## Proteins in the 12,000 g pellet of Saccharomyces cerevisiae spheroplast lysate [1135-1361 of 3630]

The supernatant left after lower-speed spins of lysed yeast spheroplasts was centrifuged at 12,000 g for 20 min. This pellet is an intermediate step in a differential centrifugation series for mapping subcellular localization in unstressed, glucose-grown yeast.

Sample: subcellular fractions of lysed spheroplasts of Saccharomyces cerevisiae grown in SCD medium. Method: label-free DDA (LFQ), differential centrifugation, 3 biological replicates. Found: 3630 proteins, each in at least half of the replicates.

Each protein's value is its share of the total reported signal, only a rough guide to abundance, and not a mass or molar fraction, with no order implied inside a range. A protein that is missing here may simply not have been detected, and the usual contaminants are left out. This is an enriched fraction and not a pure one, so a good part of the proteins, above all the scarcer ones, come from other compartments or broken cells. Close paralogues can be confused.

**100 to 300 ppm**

| symbol | accession | description |
| --- | --- | --- |
| ADH6 | Q04894 | NADP-dependent alcohol dehydrogenase 6 |
| ARC19 | P33204 | Actin-related protein 2/3 complex subunit 4 |
| BUD2 | P33314 | Inhibitory regulator protein BUD2/CLA2 |
| CDC36 | P06100 | General negative regulator of transcription subunit 2 |
| CDC50 | P25656 | Phospholipid-transporting ATPase accessory subunit CDC50 |
| CFT1 | Q06632 | Protein CFT1 |
| DBP8 | P38719 | ATP-dependent RNA helicase DBP8 |
| DST1 | P07273 | Transcription elongation factor S-II |
| DYS1 | P38791 | Deoxyhypusine synthase |
| ECM25 | P32525 | Protein ECM25 |
| ERG7 | P38604 | Lanosterol synthase ERG7 |
| FLC3 | P53121 | Putative flavin carrier protein 3 |
| FRE1 | P32791 | Ferric/cupric reductase transmembrane component 1 |
| MCD4 | P36051 | GPI ethanolamine phosphate transferase 1 |
| MNS1 | P32906 | Endoplasmic reticulum mannosyl-oligosaccharide 1,2-alpha-mannosidase |
| MRD1 | Q06106 | Multiple RNA-binding domain-containing protein 1 |
| NUP133 | P36161 | Nucleoporin NUP133 |
| NUP170 | P38181 | Nucleoporin NUP170 |
| NUP49 | Q02199 | Nucleoporin NUP49/NSP49 |
| NVJ2 | Q06833 | Nucleus-vacuole junction protein 2 |
| NYV1 | Q12255 | Vacuolar v-SNARE NYV1 |
| ORM2 | Q06144 | Protein ORM2 |
| PCT1 | P13259 | Choline-phosphate cytidylyltransferase |
| PEX14 | P53112 | Peroxisomal membrane protein PEX14 |
| POL1 | P13382 | DNA polymerase alpha catalytic subunit A |
| PRE10 | P21242 | Probable proteasome subunit alpha type-7 |
| PWP1 | P21304 | Periodic tryptophan protein 1 |
| RBG2 | P53295 | Ribosome-interacting GTPase 2 |
| RET2 | P43621 | Coatomer subunit delta |
| RFC4 | P40339 | Replication factor C subunit 4 |
| RFC5 | P38251 | Replication factor C subunit 5 |
| RPC53 | P25441 | DNA-directed RNA polymerase III subunit RPC4 |
| RPN7 | Q06103 | 26S proteasome regulatory subunit RPN7 |
| SED5 | Q01590 | Integral membrane protein SED5 |
| SPT5 | P27692 | Transcription elongation factor SPT5 |
| STH1 | P32597 | Nuclear protein STH1/NPS1 |
| THG1 | P53215 | tRNA(His) guanylyltransferase |
| TOP1 | P04786 | DNA topoisomerase 1 |
| TYW1 | Q08960 | S-adenosyl-L-methionine-dependent tRNA 4-demethylwyosine synthase |
| VPS54 | Q12071 | Vacuolar protein sorting-associated protein 54 |
| VTC3 | Q02725 | Vacuolar transporter chaperone 3 complex subunit 3 |
| YKL100C | P34248 | Probable intramembrane protease YKL100C |
| YPR114W | Q06107 | Uncharacterized TLC domain-containing protein YPR114W |

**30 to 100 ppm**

| gene | accession | protein name |
| --- | --- | --- |
| ADE13 | Q05911 | Adenylosuccinate lyase |
| AKL1 | P38080 | Serine/threonine-protein kinase AKL1 |
| ALE1 | Q08548 | Lysophospholipid acyltransferase |
| ALG1 | P16661 | Chitobiosyldiphosphodolichol beta-mannosyltransferase |
| ALG11 | P53954 | GDP-Man:Man(3)GlcNAc(2)-PP-Dol alpha-1,2-mannosyltransferase |
| ALR1 | Q08269 | Magnesium transporter ALR1 |
| ANT1 | Q06497 | Peroxisomal adenine nucleotide transporter 1 |
| APE2 | P32454 | Aminopeptidase 2, mitochondrial |
| ARC18 | Q05933 | Actin-related protein 2/3 complex subunit 3 |
| ARF3 | P40994 | ADP-ribosylation factor 3 |
| ASG1 | P40467 | Activator of stress genes 1 |
| ASM4 | Q05166 | Nucleoporin ASM4 |
| ATF2 | P53296 | Alcohol O-acetyltransferase 2 |
| AVT1 | P47082 | Vacuolar amino acid transporter 1 |
| AVT3 | P36062 | Vacuolar amino acid transporter 3 |
| AVT7 | P40501 | Vacuolar amino acid transporter 7 |
| BET3 | P36149 | Trafficking protein particle complex subunit BET3 |
| BUD22 | Q04347 | Bud site selection protein 22 |
| CAB5 | Q03941 | Dephospho-CoA kinase CAB5 |
| CDC24 | P11433 | Cell division control protein 24 |
| CDC28 | P00546 | Cyclin-dependent kinase 1 |
| CHS5 | Q12114 | Chitin biosynthesis protein CHS5 |
| CIT2 | P08679 | Citrate synthase, peroxisomal |
| CKA1 | P15790 | Casein kinase II subunit alpha |
| CUE4 | Q04201 | CUE domain-containing protein CUE4 |
| CWH43 | P25618 | Protein CWH43 |
| DAK1 | P54838 | Dihydroxyacetone kinase 1 |
| DBP7 | P36120 | ATP-dependent RNA helicase DBP7 |
| DCR2 | Q05924 | Phosphatase DCR2 |
| DFG5 | Q05031 | Mannan endo-1,6-alpha-mannosidase DFG5 |
| DIM1 | P41819 | Dimethyladenosine transferase |
| DNF2 | Q12675 | Phospholipid-transporting ATPase DNF2 |
| DTD1 | Q07648 | D-aminoacyl-tRNA deacylase |
| EFR3 | Q03653 | Protein EFR3 |
| ELP3 | Q02908 | Elongator complex protein 3 |
| END3 | P39013 | Actin cytoskeleton-regulatory complex protein END3 |
| ENP2 | P48234 | Ribosome biogenesis protein ENP2 |
| ERG24 | P32462 | Delta(14)-sterol reductase ERG24 |
| ERG29 | P40207 | Ergosterol biosynthesis protein 29 |
| ERG8 | P24521 | Phosphomevalonate kinase |
| ESF2 | P53743 | Pre-rRNA-processing protein ESF2 |
| ETT1 | Q08421 | Enhancer of translation termination 1 |
| EUG1 | P32474 | Protein disulfide-isomerase EUG1 |
| FAT1 | P38225 | Very long-chain fatty acid transport protein |
| FCF1 | Q05498 | rRNA-processing protein FCF1 |
| FCF2 | Q12035 | rRNA-processing protein FCF2 |
| FHL1 | P39521 | Pre-rRNA-processing protein FHL1 |
| GAL11 | P19659 | Mediator of RNA polymerase II transcription subunit 15 |
| GCD1 | P09032 | Translation initiation factor eIF2B subunit gamma |
| GCD14 | P46959 | tRNA (adenine(58)-N(1))-methyltransferase catalytic subunit TRM61 |
| GCS1 | P35197 | ADP-ribosylation factor GTPase-activating protein GCS1 |
| GET4 | Q12125 | Golgi to ER traffic protein 4 |
| GFA1 | P14742 | Glutamine--fructose-6-phosphate aminotransferase [isomerizing] |
| GIN4 | Q12263 | Serine/threonine-protein kinase GIN4 |
| HFD1 | Q04458 | Fatty aldehyde dehydrogenase HFD1 |
| HIR3 | P47171 | Histone transcription regulator 3 |
| HMF1 | P40037 | Protein HMF1 |
| HNM1 | P19807 | Choline transporter |
| HOM3 | P10869 | Aspartokinase |
| HPT1 | Q04178 | Hypoxanthine-guanine phosphoribosyltransferase |
| HXT4 | P32467 | Low-affinity glucose transporter HXT4 |
| IDI1 | P15496 | Isopentenyl-diphosphate delta-isomerase |
| ILM1 | P47155 | Protein ILM1 |
| IML2 | P47031 | Inclusion body clearance protein IML2 |
| IPI3 | P53877 | Pre-rRNA-processing protein IPI3 |
| ISC1 | P40015 | Inositol phosphosphingolipids phospholipase C |
| LAG1 | P38703 | Ceramide synthase LAG1 |
| LCB3 | P47013 | Dihydrosphingosine 1-phosphate phosphatase LCB3 |
| LSB1 | P53281 | LAS seventeen-binding protein 1 |
| LSO2 | Q3E772 | Protein LSO2 |
| LYS2 | P07702 | L-2-aminoadipate reductase |
| MDR1 | P53258 | GTPase-activating protein GYP2 |
| MNL2 | Q12205 | Putative endoplasmic reticulum mannosidase MNL2 |
| MOB1 | P40484 | DBF2 kinase activator protein MOB1 |
| MOT2 | P34909 | General negative regulator of transcription subunit 4 |
| MTC1 | P47018 | Maintenance of telomere capping protein 1 |
| MVP1 | P40959 | Sorting nexin MVP1 |
| MYO5 | Q04439 | Myosin-5 |
| NAB3 | P38996 | Nuclear polyadenylated RNA-binding protein 3 |
| NMA1 | Q06178 | Nicotinamide/nicotinic acid mononucleotide adenylyltransferase 1 |
| NOP14 | Q99207 | Nucleolar complex protein 14 |
| NOP53 | Q12080 | Ribosome biogenesis protein NOP53 |
| NOT3 | P06102 | General negative regulator of transcription subunit 3 |
| NPT1 | P39683 | Nicotinate phosphoribosyltransferase |
| NUP145 | P49687 | Nucleoporin NUP145 |
| NUP159 | P40477 | Nucleoporin NUP159 |
| NUP53 | Q03790 | Nucleoporin NUP53 |
| NUP84 | P52891 | Nucleoporin NUP84 |
| NUS1 | Q12063 | Dehydrodolichyl diphosphate synthase complex subunit NUS1 |
| OPI1 | P21957 | Transcriptional repressor OPI1 |
| OPT1 | P40897 | Oligopeptide transporter 1 |
| OSM1 | P21375 | Fumarate reductase 2 |
| PAM1 | P37304 | Protein PAM1 |
| PBI2 | P0CT04 | Protease B inhibitor 2 |
| PBP4 | Q07362 | Protein PBP4 |
| PDR15 | Q04182 | ATP-dependent permease PDR15 |
| PDX3 | P38075 | Pyridoxamine 5'-phosphate oxidase |
| PET191 | Q02772 | Mitochondrial protein PET191 |
| PGC1 | Q08959 | Phosphatidylglycerol phospholipase C |
| PHO87 | P25360 | Inorganic phosphate transporter PHO87 |
| POL30 | P15873 | Proliferating cell nuclear antigen |
| POM34 | Q12445 | Nucleoporin POM34 |
| POP2 | P39008 | Poly(A) ribonuclease POP2 |
| PRE4 | P30657 | Proteasome subunit beta type-7 |
| PRE6 | P40303 | Proteasome subunit alpha type-4 |
| PRK1 | P40494 | Actin-regulating kinase PRK1 |
| PSE1 | P32337 | Importin subunit beta-3 |
| PST1 | Q12355 | Cell wall mannoprotein PST1 |
| RAD23 | P32628 | UV excision repair protein RAD23 |
| RAP1 | P11938 | DNA-binding protein RAP1 |
| RCL1 | Q08096 | rRNA processing protein RCL1 |
| RCY1 | P39531 | Recyclin-1 |
| REB1 | P21538 | DNA-binding protein REB1 |
| REP1 | P03871 | Partitioning protein REP1 |
| REX4 | Q08237 | RNA exonuclease 4 |
| RFA1 | P22336 | Replication factor A protein 1 |
| RFA2 | P26754 | Replication factor A protein 2 |
| RFA3 | P26755 | Replication factor A protein 3 |
| RFC2 | P40348 | Replication factor C subunit 2 |
| RGD1 | P38339 | RHO GTPase-activating protein RGD1 |
| RGD2 | P43556 | Rho-GTPase-activating protein RGD2 |
| RGD3 | P38870 | Rho-GTPase-activating protein RGD3 |
| RIC1 | P40395 | Guanine nucleotide exchange factor subunit RIC1 |
| RIX1 | P38883 | Pre-rRNA-processing protein RIX1 |
| ROT2 | P38138 | Glucosidase 2 subunit alpha |
| RPB2 | P08518 | DNA-directed RNA polymerase II subunit RPB2 |
| RPC11 | Q04307 | DNA-directed RNA polymerase III subunit RPC10 |
| RPD3 | P32561 | Histone deacetylase RPD3 |
| RPN10 | P38886 | 26S proteasome regulatory subunit RPN10 |
| RPS9A | O13516 | Small ribosomal subunit protein uS4A |
| RPT5 | P33297 | 26S proteasome regulatory subunit 6A |
| RRP3 | P38712 | ATP-dependent rRNA helicase RRP3 |
| RRP6 | Q12149 | Exosome complex exonuclease RRP6 |
| RTS1 | P38903 | Serine/threonine-protein phosphatase 2A 56 kDa regulatory subunit delta isoform |
| RXT2 | P38255 | Transcriptional regulatory protein RXT2 |
| SAS10 | Q12136 | Something about silencing protein 10 |
| SDA1 | P53313 | Protein SDA1 |
| SEC12 | P11655 | Guanine nucleotide-exchange factor SEC12 |
| SEN1 | Q00416 | Helicase SEN1 |
| SIN3 | P22579 | Transcriptional regulatory protein SIN3 |
| SNA4 | Q07549 | Protein SNA4 |
| SNF7 | P39929 | Vacuolar-sorting protein SNF7 |
| SOL3 | P38858 | 6-phosphogluconolactonase 3 |
| SPC1 | P46965 | Signal peptidase complex subunit 1 |
| SPT10 | P35208 | Protein SPT10 |
| SPT15 | P13393 | TATA-box-binding protein |
| SRP102 | P36057 | Signal recognition particle receptor subunit beta |
| SRP72 | P38688 | Signal recognition particle subunit SRP72 |
| SRV2 | P17555 | Adenylyl cyclase-associated protein |
| STE6 | P12866 | Alpha-factor-transporting ATPase |
| STT4 | P37297 | Phosphatidylinositol 4-kinase STT4 |
| SUR1 | P33300 | Mannosyl phosphorylinositol ceramide synthase SUR1 |
| TAF14 | P35189 | Transcription initiation factor TFIID subunit 14 |
| TAF6 | P53040 | SAGA complex/transcription factor TFIID complex subunit TAF6 |
| TAO3 | P40468 | Cell morphogenesis protein PAG1 |
| TMA108 | P40462 | Protein TMA108 |
| TMA22 | P47089 | Translation machinery-associated protein 22 |
| TPO1 | Q07824 | Polyamine transporter 1 |
| TRM3 | Q07527 | tRNA (guanosine(18)-2'-O)-methyltransferase |
| TRP2 | P00899 | Anthranilate synthase component 1 |
| TRS20 | P38334 | Trafficking protein particle complex subunit 20 |
| TRS31 | Q03337 | Trafficking protein particle complex subunit 31 |
| TRS33 | Q99394 | Trafficking protein particle complex subunit 33 |
| TSR1 | Q07381 | Ribosome biogenesis protein TSR1 |
| TUB1 | P09733 | Tubulin alpha-1 chain |
| TUB2 | P02557 | Tubulin beta chain |
| UBX7 | P38349 | UBX domain-containing protein 7 |
| URA4 | P20051 | Dihydroorotase |
| VSB1 | P53273 | Vacuolar basic amino acid transporter VSB1 |
| WTM1 | Q12363 | Transcriptional modulator WTM1 |
| WWM1 | P43582 | WW domain-containing protein WWM1 |
| YBR287W | P38355 | Uncharacterized transporter YBR287W |
| YCR061W | P25639 | Uncharacterized membrane protein YCR061W |
| YDR222W | Q04925 | SVF1-like protein YDR222W |
| YER156C | P40093 | MYG1 protein YER156C |
| YGR026W | P53217 | Uncharacterized membrane protein YGR026W |
| YGR266W | P53326 | Uncharacterized protein YGR266W |
| YGR283C | P53336 | Putative methyltransferase YGR283C |
| YLR361C-A | Q3E795 | Uncharacterized protein YLR361C-A |
| YPK2 | P18961 | Serine/threonine-protein kinase YPK2/YKR2 |
| YPS1 | P32329 | Aspartic proteinase 3 |
| YRB2 | P40517 | Ran-specific GTPase-activating protein 2 |
| YTA7 | P40340 | ATPase histone chaperone YTA7 |
| ZRT1 | P32804 | Zinc-regulated transporter 1 |